Title: Pseudomonas entomophila 3-hydroxyacyl-[acyl-carrier-protein] dehydratase FabZ (fabZ)

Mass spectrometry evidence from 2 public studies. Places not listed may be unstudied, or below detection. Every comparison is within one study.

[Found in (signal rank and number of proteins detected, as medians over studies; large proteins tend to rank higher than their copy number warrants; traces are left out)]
cultured cells; rank 690 of 3200 (1 study)
gut (Drosophila melanogaster with Pseudomonas entomophila); rank 2000 of 4900 (1 study)

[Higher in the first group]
P. entomophila infection (16 h) vs uninfected — dissected guts of adult male Drosophila melanogaster — quantified only in male 16 h infected (n=5)
P. entomophila infection (16 h) vs uninfected — dissected guts of adult female Drosophila melanogaster — quantified only in female 16 h infected (n=5)